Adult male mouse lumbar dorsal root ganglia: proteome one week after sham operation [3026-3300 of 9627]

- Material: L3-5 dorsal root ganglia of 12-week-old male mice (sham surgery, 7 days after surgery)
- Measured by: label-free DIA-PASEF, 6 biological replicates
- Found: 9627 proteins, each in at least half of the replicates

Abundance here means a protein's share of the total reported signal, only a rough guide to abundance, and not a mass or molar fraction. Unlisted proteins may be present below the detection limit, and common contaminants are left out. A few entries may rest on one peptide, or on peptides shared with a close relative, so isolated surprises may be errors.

Cars2 (Probable cysteine--tRNA ligase, mitochondrial): 55 ppm; Pgap4 (GPI-N-acetylgalactosamine transferase PGAP4): 55 ppm; Parp1 (Poly [ADP-ribose] polymerase 1): 55 ppm; Pycr1/Pycr2 (Pyrroline-5-carboxylate reductase 1, mitochondrial): 55 ppm; Cfap54 (Cilia- and flagella-associated protein 54): 55 ppm; Dlg1 (Disks large homolog 1): 55 ppm; Mrps35 (Small ribosomal subunit protein mS35): 55 ppm; Smu1 (WD40 repeat-containing protein SMU1): 55 ppm; Vps26c (Vacuolar protein sorting-associated protein 26C): 55 ppm; Tap1 (Antigen peptide transporter 1): 55 ppm; Dph2 (2-(3-amino-3-carboxypropyl)histidine synthase subunit 2): 55 ppm; Emc10 (ER membrane protein complex subunit 10): 55 ppm; Tesc (Calcineurin B homologous protein 3): 55 ppm; Uchl5 (Ubiquitin carboxyl-terminal hydrolase isozyme L5): 55 ppm; Aoc3 (Amine oxidase [copper-containing] 3): 55 ppm; Mblac2 (Acyl-coenzyme A thioesterase MBLAC2): 55 ppm; H2-K1: 55 ppm; Akr1b7 (Aldo-keto reductase family 1 member B7): 55 ppm; Rbmxl1 (RNA binding motif protein, X-linked-like-1): 55 ppm; Agap3 (Arf-GAP with GTPase, ANK repeat and PH domain-containing protein 3): 55 ppm; Rtkn (Rhotekin): 55 ppm; Ints11 (Integrator complex subunit 11): 55 ppm; Mprip (Myosin phosphatase Rho-interacting protein): 55 ppm.
Isoc2a (Isochorismatase domain-containing protein 2A): 55 ppm; Smc1a (Structural maintenance of chromosomes protein 1A): 54 ppm; Adh1 (Alcohol dehydrogenase 1): 54 ppm; Ncstn (Nicastrin): 54 ppm; Heatr6 (HEAT repeat-containing protein 6): 54 ppm; Pcm1 (Pericentriolar material 1 protein): 54 ppm; Ap4e1 (AP-4 complex subunit epsilon-1): 54 ppm; Rogdi (Protein rogdi homolog): 54 ppm; Phlpp1 (PH domain leucine-rich repeat-containing protein phosphatase 1): 54 ppm; Smc3 (Structural maintenance of chromosomes protein 3): 54 ppm; Plekhd1 (Pleckstrin homology domain-containing family D member 1): 54 ppm; Vamp5 (Vesicle-associated membrane protein 5): 54 ppm; Ipo4 (Importin-4): 54 ppm; Pafah1b3 (Platelet-activating factor acetylhydrolase IB subunit alpha1): 54 ppm; Lrrn1 (Leucine-rich repeat neuronal protein 1): 54 ppm; Grn (Progranulin): 54 ppm; Camsap2 (Calmodulin-regulated spectrin-associated protein 2): 54 ppm; Synj2bp (Synaptojanin-2-binding protein): 54 ppm; Fam234a (Protein FAM234A): 54 ppm; Fcho1 (F-BAR domain only protein 1): 54 ppm; Rabac1 (Prenylated Rab acceptor protein 1): 54 ppm; Entpd5 (Ectonucleoside triphosphate diphosphohydrolase 5): 54 ppm; Ilvbl (2-hydroxyacyl-CoA lyase 2): 54 ppm.
Poldip3 (Polymerase delta-interacting protein 3): 54 ppm; Pten (Phosphatidylinositol 3,4,5-trisphosphate 3-phosphatase and dual-specificity protein phosphatase PTEN): 54 ppm; Strn3 (Striatin-3): 54 ppm; Tgoln1 (Trans-Golgi network integral membrane protein 1): 54 ppm; Sumo3 (Small ubiquitin-related modifier 3): 54 ppm; Nisch (Nischarin): 54 ppm; Pald1 (Paladin): 54 ppm; Ccdc6 (Coiled-coil domain-containing protein 6): 54 ppm; Adam23 (Disintegrin and metalloproteinase domain-containing protein 23): 54 ppm; Fut8 (Alpha-(1,6)-fucosyltransferase): 53 ppm; Slmap (Sarcolemmal membrane-associated protein): 53 ppm; Jagn1 (Protein jagunal homolog 1): 53 ppm; Snx32 (Sorting nexin-32): 53 ppm; Ano6 (Anoctamin-6): 53 ppm; Lpin1 (Phosphatidate phosphatase LPIN1): 53 ppm; Map1s (Microtubule-associated protein 1S): 53 ppm; Rap2b (Ras-related protein Rap-2b): 53 ppm; Diras2 (GTP-binding protein Di-Ras2): 53 ppm; Dcakd (Dephospho-CoA kinase domain-containing protein): 53 ppm; Plod3 (Multifunctional procollagen lysine hydroxylase and glycosyltransferase LH3): 53 ppm; Ngfr (Tumor necrosis factor receptor superfamily member 16): 53 ppm; Camk1/Camk1d (Calcium/calmodulin-dependent protein kinase type 1): 53 ppm; Slc25a13 (Electrogenic aspartate/glutamate antiporter SLC25A13, mitochondrial): 53 ppm.
Arfip2 (Arfaptin-2): 53 ppm; Irgq (Immunity-related GTPase family Q protein): 53 ppm; Phlda3 (Pleckstrin homology-like domain family A member 3): 53 ppm; Tdrd7 (Tudor domain-containing protein 7): 53 ppm; Lifr (Leukemia inhibitory factor receptor): 53 ppm; Grin2c (Glutamate receptor ionotropic, NMDA 2C): 53 ppm, detected in 5 of 6; Glb1 (Beta-galactosidase): 53 ppm; Arhgap17 (Rho GTPase-activating protein 17): 53 ppm; Ak5 (Adenylate kinase isoenzyme 5): 53 ppm; Hs2st1 (Heparan sulfate 2-O-sulfotransferase 1): 53 ppm; Pgap1 (GPI inositol-deacylase): 53 ppm; Wasf2 (Actin-binding protein WASF2): 53 ppm; Micos10 (MICOS complex subunit Mic10): 53 ppm; Rabgap1 (Rab GTPase-activating protein 1): 53 ppm; Folh1 (Glutamate carboxypeptidase 2): 53 ppm; Sarm1 (NAD(+) hydrolase SARM1): 53 ppm; Ndufaf3 (NADH dehydrogenase [ubiquinone] 1 alpha subcomplex assembly factor 3): 53 ppm; Fetub (Fetuin-B): 53 ppm; H2bc21 (Histone H2B type 2-E): 53 ppm; Lpcat4 (Lysophospholipid acyltransferase LPCAT4): 53 ppm; Fmod (Fibromodulin): 53 ppm; Rufy1 (RUN and FYVE domain-containing protein 1): 53 ppm; Abcc1 (Multidrug resistance-associated protein 1): 53 ppm.
Tmem63b (Mechanosensitive cation channel TMEM63B): 53 ppm; Ubxn4 (UBX domain-containing protein 4): 53 ppm; Ctps2 (CTP synthase 2): 52 ppm; Scn11a (Sodium channel protein type 11 subunit alpha): 52 ppm; Crebzf (CREB/ATF bZIP transcription factor): 52 ppm; Bola2 (BolA-like protein 2): 52 ppm; Eri3 (ERI1 exoribonuclease 3): 52 ppm; Apoc1 (Apolipoprotein C-I): 52 ppm; Kcnj10 (ATP-sensitive inward rectifier potassium channel 10): 52 ppm; Aif1l (Allograft inflammatory factor 1-like): 52 ppm; Leo1 (RNA polymerase-associated protein LEO1): 52 ppm; Itfg1 (T-cell immunomodulatory protein): 52 ppm; Lpcat3 (Lysophospholipid acyltransferase 5): 52 ppm; Ngly1 (Peptide-N(4)-(N-acetyl-beta-glucosaminyl)asparagine amidase): 52 ppm; Rab11fip5 (Rab11 family-interacting protein 5): 52 ppm; Nck1 (SH2/SH3 adapter protein Nck1): 52 ppm; Brsk2 (Serine/threonine-protein kinase BRSK2): 52 ppm; Mcrip1 (Mapk-regulated corepressor-interacting protein 1): 52 ppm; Ubl3 (Ubiquitin-like protein 3): 52 ppm; Ugdh (UDP-glucose 6-dehydrogenase): 52 ppm; Fam91a1 (Protein FAM91A1): 52 ppm; Ptgis (Prostacyclin synthase): 52 ppm; Cers2 (Ceramide synthase 2): 52 ppm.
Dgkz (Diacylglycerol kinase zeta): 52 ppm; Mmaa (Methylmalonic aciduria type A homolog, mitochondrial): 52 ppm; Birc6 (Dual E2 ubiquitin-conjugating enzyme/E3 ubiquitin-protein ligase BIRC6): 52 ppm; Mras (Ras-related protein M-Ras): 52 ppm; Hmga1 (High mobility group protein HMG-I/HMG-Y): 52 ppm; Tarbp2 (RISC-loading complex subunit TARBP2): 52 ppm; Echdc1 (Ethylmalonyl-CoA decarboxylase): 52 ppm; St8sia3 (Alpha-N-acetylneuraminate alpha-2,8-sialyltransferase ST8SIA3): 52 ppm; Arhgap32 (Rho GTPase-activating protein 32): 52 ppm; Rwdd1 (RWD domain-containing protein 1): 52 ppm; Rrp7a (Ribosomal RNA-processing protein 7 homolog A): 52 ppm; Rap1gap (Rap1 GTPase-activating protein 1): 52 ppm; Foxred1 (FAD-dependent oxidoreductase domain-containing protein 1): 52 ppm; Ythdf2/Ythdf3 (YTH domain-containing family protein 2): 52 ppm; Exoc1 (Exocyst complex component 1): 52 ppm; Gfus (GDP-L-fucose synthase): 52 ppm; Rbbp9 (Serine hydrolase RBBP9): 52 ppm; Galm (Galactose mutarotase): 52 ppm; Spryd7 (SPRY domain-containing protein 7): 52 ppm; Uckl1 (Uridine-cytidine kinase-like 1): 52 ppm; Cdc42ep1 (Cdc42 effector protein 1): 52 ppm; Gstz1 (Maleylacetoacetate isomerase): 51 ppm; Cdc16 (Cell division cycle protein 16 homolog): 51 ppm.
Syne1 (Nesprin-1): 51 ppm; Fgf2 (Fibroblast growth factor 2): 51 ppm; Pi4k2a (Phosphatidylinositol 4-kinase type 2-alpha): 51 ppm; Ppl (Periplakin): 51 ppm; Gcc2 (GRIP and coiled-coil domain-containing protein 2): 51 ppm; Mapkap1 (Target of rapamycin complex 2 subunit MAPKAP1): 51 ppm; Glce (D-glucuronyl C5-epimerase): 51 ppm; Ctps1 (CTP synthase 1): 51 ppm; Agap1/Agap3 (Arf-GAP with GTPase, ANK repeat and PH domain-containing protein 1): 51 ppm; Rint1 (RAD50-interacting protein 1): 51 ppm; Prkab2 (5'-AMP-activated protein kinase subunit beta-2): 51 ppm; Cgn (Cingulin): 51 ppm; Relch (RAB11-binding protein RELCH): 51 ppm; Usp19 (Ubiquitin carboxyl-terminal hydrolase 19): 51 ppm; Ccdc91 (Coiled-coil domain-containing protein 91): 51 ppm; Eif2ak2 (Interferon-induced, double-stranded RNA-activated protein kinase): 51 ppm; Dpep1 (Dipeptidase 1): 51 ppm; Tfip11 (Tuftelin-interacting protein 11): 51 ppm; Ttc5 (Tetratricopeptide repeat protein 5): 51 ppm; Psmb10 (Proteasome subunit beta type-10): 51 ppm; Nucb2 (Nucleobindin-2): 51 ppm; Cdk9 (Cyclin-dependent kinase 9): 51 ppm; Glyr1 (Cytokine-like nuclear factor N-PAC): 51 ppm.
Pick1 (PRKCA-binding protein): 51 ppm; Gcsh (Glycine cleavage system H protein, mitochondrial): 51 ppm; Arhgdib (Rho GDP-dissociation inhibitor 2): 51 ppm; Znfx1 (NFX1-type zinc finger-containing protein 1): 51 ppm; Dnajb2 (DnaJ homolog subfamily B member 2): 51 ppm; Rfc4 (Replication factor C subunit 4): 51 ppm; Csad (Cysteine sulfinic acid decarboxylase): 51 ppm; Vps52 (Vacuolar protein sorting-associated protein 52 homolog): 51 ppm; Dnaja3 (DnaJ homolog subfamily A member 3, mitochondrial): 51 ppm; Sf3b4 (Splicing factor 3B subunit 4): 51 ppm; Golga5 (Golgin subfamily A member 5): 51 ppm; Tbc1d9b (TBC1 domain family member 9B): 51 ppm; Limd1 (LIM domain-containing protein 1): 51 ppm; Srsf10 (Serine/arginine-rich splicing factor 10): 51 ppm; Prkag2 (5'-AMP-activated protein kinase subunit gamma-2): 51 ppm; Sun1 (SUN domain-containing protein 1): 51 ppm; Trappc4 (Trafficking protein particle complex subunit 4): 51 ppm; Uprt (Uracil phosphoribosyltransferase homolog): 51 ppm; Afap1l2 (Actin filament-associated protein 1-like 2): 51 ppm; Tns2 (Tensin-2): 51 ppm; Cnnm3 (Metal transporter CNNM3): 51 ppm; Enpp1 (Ectonucleotide pyrophosphatase/phosphodiesterase family member 1): 51 ppm; Rab3gap1 (Rab3 GTPase-activating protein catalytic subunit): 51 ppm.
Alcam (CD166 antigen): 51 ppm; Prpf31 (U4/U6 small nuclear ribonucleoprotein Prp31): 51 ppm; Ifit3 (Interferon-induced protein with tetratricopeptide repeats 3): 51 ppm; Fads3 (Fatty acid desaturase 3): 51 ppm; Syne2 (Nesprin-2): 51 ppm; Aspscr1 (Tether containing UBX domain for GLUT4): 51 ppm; Anks1a (Ankyrin repeat and SAM domain-containing protein 1A): 51 ppm; Mrpl23 (Large ribosomal subunit protein uL23m): 51 ppm; Rps6ka2 (Ribosomal protein S6 kinase alpha-2): 51 ppm; Ube4a (Ubiquitin conjugation factor E4 A): 51 ppm; Sdhd (Succinate dehydrogenase [ubiquinone] cytochrome b small subunit, mitochondrial): 51 ppm; Serhl (Serine hydrolase-like protein): 51 ppm; Guk1 (Guanylate kinase): 50 ppm; Srpx (Sushi-repeat-containing protein SRPX): 50 ppm; Gab1 (GRB2-associated-binding protein 1): 50 ppm; Paqr9 (Membrane progesterone receptor epsilon): 50 ppm; Lzic (Protein LZIC): 50 ppm; Chdh (Choline dehydrogenase, mitochondrial): 50 ppm; Itga1 (Integrin alpha-1): 50 ppm; Cuta (Protein CutA): 50 ppm; Ubap2 (Ubiquitin-associated protein 2): 50 ppm; Gclc (Glutamate--cysteine ligase catalytic subunit): 50 ppm; Odr4 (Protein odr-4 homolog): 50 ppm.
Ttc23l (Tetratricopeptide repeat protein 23-like): 50 ppm; Ptgr1 (Prostaglandin reductase 1): 50 ppm; Kif1b (Kinesin-like protein KIF1B): 50 ppm; Bola1 (BolA-like protein 1): 50 ppm; Cryzl1 (Quinone oxidoreductase-like protein 1): 50 ppm; Uvrag (UV radiation resistance-associated protein): 50 ppm; Timm10 (Mitochondrial import inner membrane translocase subunit Tim10): 50 ppm; Slk (STE20-like serine/threonine-protein kinase): 50 ppm; Ate1 (Arginyl-tRNA--protein transferase 1): 50 ppm; Jak1 (Tyrosine-protein kinase JAK1): 50 ppm; Vti1a (Vesicle transport through interaction with t-SNAREs homolog 1A): 50 ppm; Trmt112 (Multifunctional methyltransferase subunit TRM112-like protein): 50 ppm; Rbck1 (RanBP-type and C3HC4-type zinc finger-containing protein 1): 50 ppm; Nrcam (Neuronal cell adhesion molecule): 50 ppm; Sos1 (Son of sevenless homolog 1): 50 ppm; Gys1 (Glycogen [starch] synthase, muscle): 50 ppm; Syt11 (Synaptotagmin-11): 50 ppm; Mrps22 (Small ribosomal subunit protein mS22): 50 ppm; Pex11b (Peroxisomal membrane protein 11B): 50 ppm; Gfm2 (Ribosome-releasing factor 2, mitochondrial): 50 ppm; Tmem11 (Transmembrane protein 11, mitochondrial): 50 ppm; C1s1 (Complement C1s-1 subcomponent): 50 ppm; Cdc42bpa (Serine/threonine-protein kinase MRCK alpha): 50 ppm.
Gulp1 (PTB domain-containing engulfment adapter protein 1): 50 ppm; Cbfb (Core-binding factor subunit beta): 50 ppm; Ltbp4 (Latent-transforming growth factor beta-binding protein 4): 50 ppm; Hip1 (Huntingtin-interacting protein 1): 50 ppm; Crp (C-reactive protein): 50 ppm; Vamp7 (Vesicle-associated membrane protein 7): 50 ppm; Padi2 (Protein-arginine deiminase type-2): 50 ppm; Tbl1x (F-box-like/WD repeat-containing protein TBL1X): 50 ppm; Xpnpep3 (Xaa-Pro aminopeptidase 3): 50 ppm; Nagk (N-acetyl-D-glucosamine kinase): 50 ppm; Cbr2 (Carbonyl reductase [NADPH] 2): 49 ppm; Ufsp2 (Ufm1-specific protease 2): 49 ppm; Ggct (Gamma-glutamylcyclotransferase): 49 ppm; Txlna (Alpha-taxilin): 49 ppm; Tcf25 (Ribosome quality control complex subunit TCF25): 49 ppm; Gnaz (Guanine nucleotide-binding protein G(z) subunit alpha): 49 ppm; Grsf1 (G-rich sequence factor 1): 49 ppm; Nudcd1 (NudC domain-containing protein 1): 49 ppm; Smg1 (Serine/threonine-protein kinase SMG1): 49 ppm; Mylk (Myosin light chain kinase, smooth muscle): 49 ppm; Mfap2 (Microfibrillar-associated protein 2): 49 ppm; Mtmr7 (Phosphatidylinositol-3-phosphate phosphatase MTMR7): 49 ppm; Mrpl58 (Large ribosomal subunit protein mL62): 49 ppm.
Krtcap2 (Dolichyl-diphosphooligosaccharide--protein glycosyltransferase subunit KCP2): 49 ppm; Nek9 (Serine/threonine-protein kinase Nek9): 49 ppm; Coq5 (2-methoxy-6-polyprenyl-1,4-benzoquinol methylase, mitochondrial): 49 ppm; Cpeb2/Cpeb3/Cpeb4 (Cytoplasmic polyadenylation element-binding protein 2): 49 ppm; Cdh2 (Cadherin-2): 49 ppm; Sacs (Sacsin): 49 ppm; Rnf170 (E3 ubiquitin-protein ligase RNF170): 49 ppm; Ppif (Peptidyl-prolyl cis-trans isomerase F, mitochondrial): 49 ppm; Babam2 (BRISC and BRCA1-A complex member 2): 49 ppm; Pum1 (Pumilio homolog 1): 49 ppm; Agpat4 (1-acyl-sn-glycerol-3-phosphate acyltransferase delta): 49 ppm; Ythdf3 (YTH domain-containing family protein 3): 49 ppm; Pon2 (Serum paraoxonase/arylesterase 2): 49 ppm; Usp47 (Ubiquitin carboxyl-terminal hydrolase 47): 49 ppm; C8a (Complement component C8 alpha chain): 49 ppm; Rabgef1 (Rab5 GDP/GTP exchange factor): 49 ppm; Rtn4ip1 (NAD(P)H oxidoreductase RTN4IP1, mitochondrial): 49 ppm; Tlcd4 (TLC domain-containing protein 4): 49 ppm; Os9 (Protein OS-9): 49 ppm; Ankrd13a (Ankyrin repeat domain-containing protein 13A): 49 ppm; Epn2 (Epsin-2): 49 ppm; Necap2 (Adaptin ear-binding coat-associated protein 2): 49 ppm.